Title: Neurospora crassa Signal recognition particle subunit SRP72 (NCU01455)

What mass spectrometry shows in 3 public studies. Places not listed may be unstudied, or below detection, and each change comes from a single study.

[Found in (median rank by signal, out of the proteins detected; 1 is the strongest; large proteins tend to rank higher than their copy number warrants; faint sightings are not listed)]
conidia  no. 540 of 3600 (1 study)
mycelium  no. 540 of 3600 (1 study)
cultured cells  no. 760 of 3200 (2 studies, 740 to 790)